**SPTAN1 – Spectrin alpha, non-erythrocytic 1, Chlorocebus sabaeus**

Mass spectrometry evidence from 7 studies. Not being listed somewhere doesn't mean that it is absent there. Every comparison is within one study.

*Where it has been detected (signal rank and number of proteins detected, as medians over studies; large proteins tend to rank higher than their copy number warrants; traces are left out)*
* Vero E6 cells  rank 13 of 5100 (2 studies, 9 to 17)
* Vero E6 cells (Chlorocebus sabaeus with Severe acute respiratory syndrome coronavirus 2)  rank 74 of 2900 (6 studies, 5 to 190)
* COS-7 cells  rank 550 of 7900 (1 study)